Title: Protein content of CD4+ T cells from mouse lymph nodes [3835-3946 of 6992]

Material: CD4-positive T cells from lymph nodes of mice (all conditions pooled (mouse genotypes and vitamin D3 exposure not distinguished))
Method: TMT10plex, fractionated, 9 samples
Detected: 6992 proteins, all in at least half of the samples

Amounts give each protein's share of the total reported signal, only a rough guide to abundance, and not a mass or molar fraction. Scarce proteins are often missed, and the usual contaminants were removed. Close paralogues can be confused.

{"rank": 3835, "gene": "Snrpe", "protein_id": "P62305", "protein_name": "Small nuclear ribonucleoprotein E", "share (ppm)": 47}
{"rank": 3836, "gene": "Cdc34", "protein_id": "Q8CFI2", "protein_name": "Ubiquitin-conjugating enzyme E2 R1", "share (ppm)": 47}
{"rank": 3837, "gene": "Znrd2", "protein_id": "P56873", "protein_name": "Protein ZNRD2", "share (ppm)": 47}
{"rank": 3838, "gene": "Abraxas1", "protein_id": "Q8BPZ8", "protein_name": "BRCA1-A complex subunit Abraxas 1", "share (ppm)": 47}
{"rank": 3839, "gene": "Hdgfl3", "protein_id": "Q9JMG7", "protein_name": "Hepatoma-derived growth factor-related protein 3", "share (ppm)": 47}
{"rank": 3840, "gene": "Mrpl28", "protein_id": "Q9D1B9", "protein_name": "Large ribosomal subunit protein bL28m", "share (ppm)": 47}
{"rank": 3841, "gene": "Med15", "protein_id": "Q924H2", "protein_name": "Mediator of RNA polymerase II transcription subunit 15", "share (ppm)": 47}
{"rank": 3842, "gene": "Zfp384", "protein_id": "E9Q1A5", "protein_name": "Zinc finger protein 384", "share (ppm)": 47}
{"rank": 3843, "gene": "Dus2", "protein_id": "Q9D7B1", "protein_name": "tRNA-dihydrouridine(20) synthase [NAD(P)+]-like", "share (ppm)": 47}
{"rank": 3844, "gene": "Bcl2l14", "protein_id": "Q9CPT0", "protein_name": "Apoptosis facilitator Bcl-2-like protein 14", "share (ppm)": 47}
{"rank": 3845, "gene": "Lsm8", "protein_id": "Q6ZWM4", "protein_name": "U6 snRNA-associated Sm-like protein LSm8", "share (ppm)": 47}
{"rank": 3846, "gene": "Hexim1", "protein_id": "Q8R409", "protein_name": "Protein HEXIM1", "share (ppm)": 47}
{"rank": 3847, "gene": "Tspan6", "protein_id": "O70401", "protein_name": "Tetraspanin-6", "share (ppm)": 47}
{"rank": 3848, "gene": "Zbtb14", "protein_id": "Q08376", "protein_name": "Zinc finger and BTB domain-containing protein 14", "share (ppm)": 47}
{"rank": 3849, "gene": "Gata3", "protein_id": "P23772", "protein_name": "Trans-acting T-cell-specific transcription factor GATA-3", "share (ppm)": 47}
{"rank": 3850, "gene": "Rhot2", "protein_id": "Q8JZN7", "protein_name": "Mitochondrial Rho GTPase 2", "share (ppm)": 47}
{"rank": 3851, "gene": "Naga", "protein_id": "Q9QWR8", "protein_name": "Alpha-N-acetylgalactosaminidase", "share (ppm)": 47}
{"rank": 3852, "gene": "Ep300", "protein_id": "B2RWS6", "protein_name": "Histone acetyltransferase p300", "share (ppm)": 47}
{"rank": 3853, "gene": "Elp6", "protein_id": "Q8BK75", "protein_name": "Elongator complex protein 6", "share (ppm)": 47}
{"rank": 3854, "gene": "Exoc6", "protein_id": "Q8R313", "protein_name": "Exocyst complex component 6", "share (ppm)": 47}
{"rank": 3855, "gene": "Rnpc3", "protein_id": "Q3UZ01", "protein_name": "RNA-binding region-containing protein 3", "share (ppm)": 47}
{"rank": 3856, "gene": "Atpaf1", "protein_id": "Q811I0", "protein_name": "ATP synthase mitochondrial F1 complex assembly factor 1", "share (ppm)": 47}
{"rank": 3857, "gene": "Mbnl3", "protein_id": "Q8R003", "protein_name": "Muscleblind-like protein 3", "share (ppm)": 47}
{"rank": 3858, "gene": "Myo10", "protein_id": "F8VQB6", "protein_name": "Unconventional myosin-X", "share (ppm)": 47}
{"rank": 3859, "gene": "Kdm5a", "protein_id": "Q3UXZ9", "protein_name": "Lysine-specific demethylase 5A", "share (ppm)": 47}
{"rank": 3860, "gene": "Dlgap4", "protein_id": "B1AZP2", "protein_name": "Disks large-associated protein 4", "share (ppm)": 47}
{"rank": 3861, "gene": "Gm7964", "protein_id": "D3YWG1", "protein_name": "", "share (ppm)": 47}
{"rank": 3862, "gene": "Cpt1a", "protein_id": "P97742", "protein_name": "Carnitine O-palmitoyltransferase 1, liver isoform", "share (ppm)": 47}
{"rank": 3863, "gene": "Pan2", "protein_id": "Q8BGF7", "protein_name": "PAN2-PAN3 deadenylation complex catalytic subunit Pan2", "share (ppm)": 47}
{"rank": 3864, "gene": "Ipo8", "protein_id": "Q7TMY7", "protein_name": "Importin-8", "share (ppm)": 47}
{"rank": 3865, "gene": "Gpr171", "protein_id": "Q8BG55", "protein_name": "G-protein coupled receptor 171", "share (ppm)": 47}
{"rank": 3866, "gene": "Mfsd10", "protein_id": "Q9D2V8", "protein_name": "Major facilitator superfamily domain-containing protein 10", "share (ppm)": 46}
{"rank": 3867, "gene": "Abhd11", "protein_id": "Q8K4F5", "protein_name": "sn-1-specific diacylglycerol lipase ABHD11", "share (ppm)": 46}
{"rank": 3868, "gene": "Acox3", "protein_id": "Q9EPL9", "protein_name": "Peroxisomal acyl-coenzyme A oxidase 3", "share (ppm)": 46}
{"rank": 3869, "gene": "Txnrd2", "protein_id": "Q9JLT4", "protein_name": "Thioredoxin reductase 2, mitochondrial", "share (ppm)": 46}
{"rank": 3870, "gene": "Tnfaip8l2", "protein_id": "Q9D8Y7", "protein_name": "Tumor necrosis factor alpha-induced protein 8-like protein 2", "share (ppm)": 46}
{"rank": 3871, "gene": "Ciao3", "protein_id": "Q7TMW6", "protein_name": "Cytosolic iron-sulfur assembly component 3", "share (ppm)": 46}
{"rank": 3872, "gene": "Srp19", "protein_id": "Q9D7A6", "protein_name": "Signal recognition particle 19 kDa protein", "share (ppm)": 46}
{"rank": 3873, "gene": "Sp1", "protein_id": "O89090", "protein_name": "Transcription factor Sp1", "share (ppm)": 46}
{"rank": 3874, "gene": "Mrrf", "protein_id": "Q9D6S7", "protein_name": "Ribosome-recycling factor, mitochondrial", "share (ppm)": 46}
{"rank": 3875, "gene": "Tuba1c", "protein_id": "P68373", "protein_name": "Tubulin alpha-1C chain", "share (ppm)": 46}
{"rank": 3876, "gene": "Serhl", "protein_id": "Q9EPB5", "protein_name": "Serine hydrolase-like protein", "share (ppm)": 46}
{"rank": 3877, "gene": "Ramac", "protein_id": "Q9CQY2", "protein_name": "RNA guanine-N7 methyltransferase activating subunit", "share (ppm)": 46}
{"rank": 3878, "gene": "Tmed4", "protein_id": "Q8R1V4", "protein_name": "Transmembrane emp24 domain-containing protein 4", "share (ppm)": 46}
{"rank": 3879, "gene": "Arl6ip4", "protein_id": "Q9JM93", "protein_name": "ADP-ribosylation factor-like protein 6-interacting protein 4", "share (ppm)": 46}
{"rank": 3880, "gene": "Gde1", "protein_id": "Q9JL56", "protein_name": "Glycerophosphodiester phosphodiesterase 1", "share (ppm)": 46}
{"rank": 3881, "gene": "Ilvbl", "protein_id": "Q8BU33", "protein_name": "2-hydroxyacyl-CoA lyase 2", "share (ppm)": 46}
{"rank": 3882, "gene": "Pan3", "protein_id": "Q640Q5", "protein_name": "PAN2-PAN3 deadenylation complex subunit Pan3", "share (ppm)": 46}
{"rank": 3883, "gene": "Hmg20a", "protein_id": "Q9DC33", "protein_name": "High mobility group protein 20A", "share (ppm)": 46}
{"rank": 3884, "gene": "Ndufb6", "protein_id": "Q3UIU2", "protein_name": "NADH dehydrogenase [ubiquinone] 1 beta subcomplex subunit 6", "share (ppm)": 46}
{"rank": 3885, "gene": "Lancl2", "protein_id": "Q9JJK2", "protein_name": "LanC-like protein 2", "share (ppm)": 46}
{"rank": 3886, "gene": "Sipa1l1", "protein_id": "Q8C0T5", "protein_name": "Signal-induced proliferation-associated 1-like protein 1", "share (ppm)": 46}
{"rank": 3887, "gene": "Rraga/Rragb", "protein_id": "Q80X95", "protein_name": "Ras-related GTP-binding protein A", "share (ppm)": 46}
{"rank": 3888, "gene": "Golph3", "protein_id": "Q9CRA5", "protein_name": "Golgi phosphoprotein 3", "share (ppm)": 46}
{"rank": 3889, "gene": "Cops7b", "protein_id": "Q8BV13", "protein_name": "COP9 signalosome complex subunit 7b", "share (ppm)": 46}
{"rank": 3890, "gene": "Wdr81", "protein_id": "Q5ND34", "protein_name": "WD repeat-containing protein 81", "share (ppm)": 46}
{"rank": 3891, "gene": "Med20", "protein_id": "Q9R0X0", "protein_name": "Mediator of RNA polymerase II transcription subunit 20", "share (ppm)": 46}
{"rank": 3892, "gene": "Dcakd", "protein_id": "Q8BHC4", "protein_name": "Dephospho-CoA kinase domain-containing protein", "share (ppm)": 46}
{"rank": 3893, "gene": "Eif2ak4", "protein_id": "Q9QZ05", "protein_name": "eIF-2-alpha kinase GCN2", "share (ppm)": 46}
{"rank": 3894, "gene": "Ndufaf4", "protein_id": "Q9D1H6", "protein_name": "NADH dehydrogenase [ubiquinone] 1 alpha subcomplex assembly factor 4", "share (ppm)": 46}
{"rank": 3895, "gene": "Cdan1", "protein_id": "Q8CC12", "protein_name": "Codanin-1", "share (ppm)": 46}
{"rank": 3896, "gene": "Ttc5", "protein_id": "Q99LG4", "protein_name": "Tetratricopeptide repeat protein 5", "share (ppm)": 46}
{"rank": 3897, "gene": "Krit1", "protein_id": "Q6S5J6", "protein_name": "Krev interaction trapped protein 1", "share (ppm)": 46}
{"rank": 3898, "gene": "Efr3a", "protein_id": "Q8BG67", "protein_name": "Protein EFR3 homolog A", "share (ppm)": 46}
{"rank": 3899, "gene": "Ddrgk1", "protein_id": "Q80WW9", "protein_name": "DDRGK domain-containing protein 1", "share (ppm)": 46}
{"rank": 3900, "gene": "Ighmbp2", "protein_id": "P40694", "protein_name": "DNA-binding protein SMUBP-2", "share (ppm)": 46}
{"rank": 3901, "gene": "Atp6v1f", "protein_id": "Q9D1K2", "protein_name": "V-type proton ATPase subunit F", "share (ppm)": 45}
{"rank": 3902, "gene": "Gnpda2", "protein_id": "Q9CRC9", "protein_name": "Glucosamine-6-phosphate deaminase 2", "share (ppm)": 45}
{"rank": 3903, "gene": "Vps72", "protein_id": "Q62481", "protein_name": "Vacuolar protein sorting-associated protein 72 homolog", "share (ppm)": 45}
{"rank": 3904, "gene": "Angel2", "protein_id": "Q8K1C0", "protein_name": "Protein angel homolog 2", "share (ppm)": 45}
{"rank": 3905, "gene": "Wdr73", "protein_id": "Q9CWR1", "protein_name": "Integrator complex assembly factor WDR73", "share (ppm)": 45}
{"rank": 3906, "gene": "Tubgcp3", "protein_id": "P58854", "protein_name": "Gamma-tubulin complex component 3", "share (ppm)": 45}
{"rank": 3907, "gene": "Lamtor1", "protein_id": "Q9CQ22", "protein_name": "Ragulator complex protein LAMTOR1", "share (ppm)": 45}
{"rank": 3908, "gene": "Pclaf", "protein_id": "Q9CQX4", "protein_name": "PCNA-associated factor", "share (ppm)": 45}
{"rank": 3909, "gene": "Tnip2", "protein_id": "Q99JG7", "protein_name": "TNFAIP3-interacting protein 2", "share (ppm)": 45}
{"rank": 3910, "gene": "Unk", "protein_id": "Q8BL48", "protein_name": "RING finger protein unkempt homolog", "share (ppm)": 45}
{"rank": 3911, "gene": "Mrps6", "protein_id": "P58064", "protein_name": "Small ribosomal subunit protein bS6m", "share (ppm)": 45}
{"rank": 3912, "gene": "Nde1", "protein_id": "Q9CZA6", "protein_name": "Nuclear distribution protein nudE homolog 1", "share (ppm)": 45}
{"rank": 3913, "gene": "Coq8b", "protein_id": "Q566J8", "protein_name": "Atypical kinase COQ8B, mitochondrial", "share (ppm)": 45}
{"rank": 3914, "gene": "Knop1", "protein_id": "Q9Z2Q2", "protein_name": "Lysine-rich nucleolar protein 1", "share (ppm)": 45}
{"rank": 3915, "gene": "Tanc2", "protein_id": "A2A690", "protein_name": "Protein TANC2", "share (ppm)": 45}
{"rank": 3916, "gene": "Dnajb6", "protein_id": "O54946", "protein_name": "DnaJ homolog subfamily B member 6", "share (ppm)": 45}
{"rank": 3917, "gene": "Rab24", "protein_id": "P35290", "protein_name": "Ras-related protein Rab-24", "share (ppm)": 45}
{"rank": 3918, "gene": "H1f10", "protein_id": "Q80ZM5", "protein_name": "H1 histone family, member X", "share (ppm)": 45}
{"rank": 3919, "gene": "Mrps24", "protein_id": "Q9CQV5", "protein_name": "Small ribosomal subunit protein uS3m", "share (ppm)": 45}
{"rank": 3920, "gene": "Blvrb", "protein_id": "Q923D2", "protein_name": "Flavin reductase (NADPH)", "share (ppm)": 45}
{"rank": 3921, "gene": "Mtco2", "protein_id": "P00405", "protein_name": "Cytochrome c oxidase subunit 2", "share (ppm)": 45}
{"rank": 3922, "gene": "Copz1", "protein_id": "P61924", "protein_name": "Coatomer subunit zeta-1", "share (ppm)": 45}
{"rank": 3923, "gene": "Snap23", "protein_id": "O09044", "protein_name": "Synaptosomal-associated protein 23", "share (ppm)": 45}
{"rank": 3924, "gene": "Dennd11", "protein_id": "Q3UHG7", "protein_name": "DENN domain-containing protein 11", "share (ppm)": 45}
{"rank": 3925, "gene": "Ptgr3", "protein_id": "Q8BGC4", "protein_name": "Prostaglandin reductase-3", "share (ppm)": 45}
{"rank": 3926, "gene": "Usp45", "protein_id": "Q8K387", "protein_name": "Ubiquitin carboxyl-terminal hydrolase 45", "share (ppm)": 45}
{"rank": 3927, "gene": "Snrpd1", "protein_id": "P62315", "protein_name": "Small nuclear ribonucleoprotein Sm D1", "share (ppm)": 45}
{"rank": 3928, "gene": "Gstt1", "protein_id": "Q64471", "protein_name": "Glutathione S-transferase theta-1", "share (ppm)": 45}
{"rank": 3929, "gene": "Dync1li2", "protein_id": "Q6PDL0", "protein_name": "Cytoplasmic dynein 1 light intermediate chain 2", "share (ppm)": 45}
{"rank": 3930, "gene": "Ube4a", "protein_id": "E9Q735", "protein_name": "Ubiquitin conjugation factor E4 A", "share (ppm)": 45}
{"rank": 3931, "gene": "Tmem160", "protein_id": "Q9D938", "protein_name": "Transmembrane protein 160", "share (ppm)": 45}
{"rank": 3932, "gene": "Ticrr", "protein_id": "Q8BQ33", "protein_name": "Treslin", "share (ppm)": 45}
{"rank": 3933, "gene": "Tsr2", "protein_id": "Q8C8T8", "protein_name": "Pre-rRNA-processing protein TSR2 homolog", "share (ppm)": 44}
{"rank": 3934, "gene": "Hagh", "protein_id": "Q99KB8", "protein_name": "Hydroxyacylglutathione hydrolase, mitochondrial", "share (ppm)": 44}
{"rank": 3935, "gene": "Smarca2", "protein_id": "Q6DIC0", "protein_name": "SWI/SNF-related matrix-associated actin-dependent regulator of chromatin subfamily A member 2", "share (ppm)": 44}
{"rank": 3936, "gene": "Brd3", "protein_id": "Q8K2F0", "protein_name": "Bromodomain-containing protein 3", "share (ppm)": 44}
{"rank": 3937, "gene": "Dhx34", "protein_id": "Q9DBV3", "protein_name": "Probable ATP-dependent RNA helicase DHX34", "share (ppm)": 44}
{"rank": 3938, "gene": "Mettl26", "protein_id": "Q9DCS2", "protein_name": "Methyltransferase-like 26", "share (ppm)": 44}
{"rank": 3939, "gene": "Pcyox1", "protein_id": "Q9CQF9", "protein_name": "Prenylcysteine oxidase 1", "share (ppm)": 44}
{"rank": 3940, "gene": "Qsox2", "protein_id": "Q3TMX7", "protein_name": "Sulfhydryl oxidase 2", "share (ppm)": 44}
{"rank": 3941, "gene": "Ncoa6", "protein_id": "Q9JL19", "protein_name": "Nuclear receptor coactivator 6", "share (ppm)": 44}
{"rank": 3942, "gene": "Zcchc17", "protein_id": "Q9ESX4", "protein_name": "Zinc finger CCHC domain-containing protein 17", "share (ppm)": 44}
{"rank": 3943, "gene": "Odr4", "protein_id": "Q4PJX1", "protein_name": "Protein odr-4 homolog", "share (ppm)": 44}
{"rank": 3944, "gene": "Slc28a2", "protein_id": "O88627", "protein_name": "Sodium/nucleoside cotransporter 2", "share (ppm)": 44}
{"rank": 3945, "gene": "Rbms1", "protein_id": "Q91W59", "protein_name": "RNA-binding motif, single-stranded-interacting protein 1", "share (ppm)": 44}
{"rank": 3946, "gene": "Abhd10", "protein_id": "Q6PE15", "protein_name": "Palmitoyl-protein thioesterase ABHD10, mitochondrial", "share (ppm)": 44}